**Bos taurus RPS5 (Small ribosomal subunit protein uS7)**

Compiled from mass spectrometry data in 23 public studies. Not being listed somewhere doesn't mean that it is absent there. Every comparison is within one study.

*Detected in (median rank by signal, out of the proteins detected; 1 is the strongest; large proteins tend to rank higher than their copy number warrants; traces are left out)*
• myoblasts — no. 210 of 4800 (1 study)
• endometrial epithelial cells — no. 160 of 1700 (1 study)
• peripheral blood lymphocytes — no. 190 of 1900 (1 study)
• granulosa cells — no. 350 of 4100 (1 study)
• submandibular gland — no. 350 of 3100 (1 study)
• liver — no. 180 of 720 (1 study)
• cumulus cells — no. 350 of 2100 (1 study)
• rumen epithelium — no. 490 of 3000 (1 study)
• anterior pituitary — no. 580 of 3800 (1 study)
• corpus luteum — no. 400 of 1700 (1 study)
• blastocyst — no. 550 of 2200 (2 studies, 410 to 690)
• testis — no. 820 of 4400 (1 study)
• kidney — no. 1400 of 5200 (1 study)
• cerebral cortex — no. 680 of 1200 (1 study)
• milk somatic cells — no. 800 of 1500 (1 study)
• 4-6 cell embryo — no. 890 of 1600 (1 study)
• MDBK cells — no. 1300 of 3100 (1 study)
• MDBK cells (Bos taurus with Caprine alphaherpesvirus 1) — no. 1400 of 3100 (1 study)
• soft palate epithelial cells (Bos taurus with Foot-and-mouth disease virus) — no. 1300 of 2400 (1 study)
• arcuate nucleus — no. 2300 of 4300 (1 study)

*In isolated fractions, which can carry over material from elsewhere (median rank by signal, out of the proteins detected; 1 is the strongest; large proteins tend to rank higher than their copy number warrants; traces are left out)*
• uterine fluid, extracellular vesicles — no. 340 of 2100 (1 study)
• heart, mitochondria — no. 990 of 3500 (1 study)

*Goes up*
• blastocyst vs 8-12 cell stage — pools of 4 in vivo-developed embryos from Holstein donor cows — quantified only in blastocyst (n=4)

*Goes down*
• estrous cycle day 8-12 vs day 5-7 — corpus luteum of German Fleckvieh dairy cows — 2.2× (n=8)
• conventional differentiation medium vs undifferentiated myoblasts in myoblast medium — primary bovine myoblast lines derived from skeletal muscle and expanded in culture — 1.8× (n=2)

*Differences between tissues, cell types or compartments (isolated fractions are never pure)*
• outer cortex region 1 vs outer cortex region 2 — insoluble fraction of lens cortex fiber cells from bovine lenses — 2.3× higher (n=4)
• outer cortex region 1 vs outer cortex region 2 — soluble fraction of lens cortex fiber cells from bovine lenses — 4.6× higher (n=4)